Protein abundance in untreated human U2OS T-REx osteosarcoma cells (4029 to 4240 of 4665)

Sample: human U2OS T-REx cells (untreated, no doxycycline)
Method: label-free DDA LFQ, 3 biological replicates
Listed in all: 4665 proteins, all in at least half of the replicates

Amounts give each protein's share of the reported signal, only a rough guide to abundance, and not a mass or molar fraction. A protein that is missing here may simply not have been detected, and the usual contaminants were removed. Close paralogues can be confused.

| Gene | Amount (ppm) | Seen in |
| --- | --- | --- |
| CD274 | 4.4 | 3/3 |
| HAUS4 | 4.4 | 3/3 |
| DIP2B | 4.4 | 3/3 |
| ACTR8 | 4.4 | 3/3 |
| GPAT4 | 4.4 | 3/3 |
| SAMD4B | 4.4 | 3/3 |
| TUBA4A | 4.4 | 2/3 |
| GEMIN7 | 4.4 | 3/3 |
| SP100 | 4.4 | 3/3 |
| SMIM20 | 4.4 | 3/3 |
| TRUB2 | 4.4 | 3/3 |
| PDP1 | 4.4 | 3/3 |
| FPGS | 4.4 | 3/3 |
| WBP4 | 4.4 | 3/3 |
| GNL3 | 4.4 | 3/3 |
| CTH | 4.4 | 3/3 |
| TAF9B/TAF9 | 4.4 | 3/3 |
| WDR54 | 4.3 | 3/3 |
| EPN1 | 4.3 | 3/3 |
| KBTBD4 | 4.3 | 3/3 |
| LCMT2 | 4.3 | 3/3 |
| TRAF1 | 4.3 | 3/3 |
| WEE1 | 4.3 | 3/3 |
| NECAP2 | 4.3 | 3/3 |
| KAT8 | 4.3 | 3/3 |
| RLIG1 | 4.3 | 3/3 |
| SUN2 | 4.3 | 3/3 |
| LDLRAP1 | 4.3 | 3/3 |
| DPY19L1 | 4.3 | 3/3 |
| NUBPL | 4.3 | 3/3 |
| ANTXR1 | 4.3 | 3/3 |
| MAN1B1 | 4.3 | 3/3 |
| RAB12 | 4.3 | 3/3 |
| KCTD9 | 4.3 | 3/3 |
| ARHGAP35 | 4.3 | 3/3 |
| NCEH1 | 4.3 | 3/3 |
| NOL6 | 4.3 | 3/3 |
| DIAPH2 | 4.2 | 3/3 |
| POP4 | 4.2 | 3/3 |
| SEZ6L2 | 4.2 | 3/3 |
| TUT7 | 4.2 | 3/3 |
| UGT8 | 4.2 | 3/3 |
| RXRB | 4.2 | 3/3 |
| BCL10 | 4.2 | 3/3 |
| ACBD6 | 4.2 | 3/3 |
| PLCD1 | 4.2 | 2/3 |
| ESPL1 | 4.2 | 3/3 |
| CASP4 | 4.2 | 3/3 |
| DCAF6 | 4.2 | 3/3 |
| POLE2 | 4.2 | 3/3 |
| HERC1 | 4.2 | 3/3 |
| ESF1 | 4.2 | 3/3 |
| ATG101 | 4.1 | 3/3 |
| ABI2 | 4.1 | 3/3 |
| XYLB | 4.1 | 3/3 |
| STARD13 | 4.1 | 3/3 |
| CEP131 | 4.1 | 3/3 |
| HAX1 | 4.1 | 3/3 |
| INTS10 | 4.1 | 3/3 |
| SCO2 | 4.1 | 2/3 |
| DVL2 | 4.1 | 3/3 |
| BCAS3 | 4.1 | 3/3 |
| TJAP1 | 4.1 | 3/3 |
| CC2D1A | 4 | 3/3 |
| PCBP4 | 4 | 3/3 |
| LNPEP | 4 | 3/3 |
| ENOSF1 | 4 | 3/3 |
| DENND10/DENND10P1 | 4 | 3/3 |
| TATDN3 | 4 | 3/3 |
| VPS26B | 4 | 3/3 |
| FLCN | 4 | 3/3 |
| TRIR | 4 | 3/3 |
| USP34 | 4 | 3/3 |
| FLVCR1 | 4 | 3/3 |
| SCFD2 | 4 | 3/3 |
| SEC14L1 | 4 | 3/3 |
| CPNE2 | 4 | 3/3 |
| GNB1L | 4 | 3/3 |
| EIPR1 | 4 | 3/3 |
| OPA3 | 4 | 3/3 |
| BOD1L1 | 4 | 3/3 |
| HEATR5A | 3.9 | 3/3 |
| MELK | 3.9 | 3/3 |
| FLYWCH2 | 3.9 | 3/3 |
| ARMC9 | 3.9 | 3/3 |
| NAA38 | 3.9 | 3/3 |
| FNBP4 | 3.9 | 3/3 |
| ZNF638 | 3.9 | 2/3 |
| BLTP3A | 3.9 | 3/3 |
| GSE1 | 3.9 | 3/3 |
| CHTOP | 3.9 | 3/3 |
| F3 | 3.9 | 3/3 |
| ATE1 | 3.9 | 3/3 |
| TLE1 | 3.9 | 3/3 |
| LAMB1 | 3.9 | 3/3 |
| TIMM17A/TIMM17B | 3.9 | 3/3 |
| TMEM205 | 3.9 | 3/3 |
| ATP11A | 3.9 | 3/3 |
| MED30 | 3.9 | 3/3 |
| MORF4L2 | 3.9 | 3/3 |
| ASDURF | 3.9 | 3/3 |
| ZNHIT2 | 3.9 | 3/3 |
| RRP1 | 3.9 | 3/3 |
| MCFD2 | 3.9 | 3/3 |
| UBE3C | 3.9 | 3/3 |
| ROBO1 | 3.9 | 3/3 |
| STK24 | 3.9 | 3/3 |
| FBXO44 | 3.9 | 3/3 |
| FAM133B/FAM133A | 3.9 | 3/3 |
| INPP5F | 3.9 | 3/3 |
| SPAST | 3.9 | 3/3 |
| RUSF1 | 3.9 | 3/3 |
| NDUFB1 | 3.9 | 3/3 |
| NCAPG2 | 3.9 | 3/3 |
| DHCR7 | 3.8 | 3/3 |
| IFI30 | 3.8 | 3/3 |
| OVCA2 | 3.8 | 3/3 |
| ARHGEF28 | 3.8 | 3/3 |
| AURKAIP1 | 3.8 | 3/3 |
| LACTB | 3.8 | 3/3 |
| AIDA | 3.8 | 3/3 |
| TSPYL1 | 3.8 | 3/3 |
| SLX9 | 3.8 | 3/3 |
| ENDOD1 | 3.8 | 3/3 |
| SNX7 | 3.8 | 3/3 |
| TOX4 | 3.8 | 3/3 |
| PHACTR4 | 3.8 | 3/3 |
| ADNP | 3.8 | 3/3 |
| MARS2 | 3.8 | 3/3 |
| DSN1 | 3.8 | 3/3 |
| GTF2A1 | 3.8 | 3/3 |
| CCDC43 | 3.8 | 3/3 |
| NCK1 | 3.8 | 2/3 |
| LIG3 | 3.8 | 3/3 |
| UBE2E3 | 3.8 | 2/3 |
| TEX2 | 3.8 | 3/3 |
| POLR1G | 3.8 | 3/3 |
| CMAS | 3.8 | 3/3 |
| ATP2B4 | 3.7 | 3/3 |
| ALMS1 | 3.7 | 3/3 |
| PDCD11 | 3.7 | 3/3 |
| HERC2 | 3.7 | 3/3 |
| TBC1D24 | 3.7 | 3/3 |
| CACUL1 | 3.7 | 3/3 |
| TRIM58 | 3.7 | 3/3 |
| IP6K1 | 3.7 | 3/3 |
| SVIP | 3.7 | 3/3 |
| KIF5C | 3.7 | 3/3 |
| CCDC85C | 3.7 | 3/3 |
| SMARCAL1 | 3.7 | 3/3 |
| CEP97 | 3.7 | 3/3 |
| RICTOR | 3.7 | 3/3 |
| VPS37A | 3.7 | 3/3 |
| TRIM56 | 3.7 | 3/3 |
| VPS41 | 3.7 | 3/3 |
| POLE4 | 3.7 | 3/3 |
| RANGRF | 3.7 | 3/3 |
| TUBGCP4 | 3.6 | 3/3 |
| JMJD7/PLA2G4B | 3.6 | 3/3 |
| MPV17 | 3.6 | 3/3 |
| MARK1/MARK3 | 3.6 | 3/3 |
| CDK5 | 3.6 | 3/3 |
| NFATC2IP | 3.6 | 3/3 |
| MTG1 | 3.6 | 3/3 |
| PUS7L | 3.6 | 3/3 |
| ZFAND1 | 3.6 | 3/3 |
| SELENOM | 3.6 | 3/3 |
| GLI2/GLI3 | 3.6 | 3/3 |
| COA1 | 3.6 | 3/3 |
| RER1 | 3.6 | 3/3 |
| MIEN1 | 3.6 | 3/3 |
| FUT8 | 3.6 | 3/3 |
| RABEP2 | 3.6 | 3/3 |
| AKAP10 | 3.6 | 3/3 |
| PACS1 | 3.6 | 3/3 |
| PRR14L | 3.6 | 2/3 |
| CUSTOS | 3.6 | 3/3 |
| ATL1 | 3.5 | 3/3 |
| MED6 | 3.5 | 3/3 |
| CD47 | 3.5 | 2/3 |
| TFB1M | 3.5 | 3/3 |
| MTFR1L | 3.5 | 3/3 |
| NOL9 | 3.5 | 3/3 |
| RPS10-NUDT3 | 3.5 | 3/3 |
| ARL6 | 3.5 | 3/3 |
| NAA40 | 3.5 | 3/3 |
| TFCP2 | 3.5 | 3/3 |
| COL4A1 | 3.5 | 3/3 |
| BRIP1 | 3.5 | 3/3 |
| OIP5 | 3.5 | 3/3 |
| SRSF9 | 3.5 | 3/3 |
| DTNBP1 | 3.5 | 3/3 |
| TMED8 | 3.5 | 3/3 |
| SAP130 | 3.5 | 2/3 |
| MMACHC | 3.5 | 3/3 |
| MAOA/MAOB | 3.5 | 3/3 |
| MYH11 | 3.5 | 3/3 |
| THNSL1 | 3.5 | 3/3 |
| CCM2 | 3.4 | 3/3 |
| PI4KA | 3.4 | 3/3 |
| SMCR8 | 3.4 | 3/3 |
| SCAMP2 | 3.4 | 2/3 |
| UBTF | 3.4 | 2/3 |
| C19orf25 | 3.4 | 2/3 |
| RPAIN | 3.4 | 3/3 |
| BCL2L12 | 3.4 | 3/3 |
| CAPN7 | 3.4 | 3/3 |
| IFRD2 | 3.4 | 3/3 |
| MFAP1 | 3.4 | 3/3 |
| EXOC6 | 3.4 | 3/3 |
| RAPGEF6 | 3.4 | 3/3 |
| DDX49 | 3.4 | 3/3 |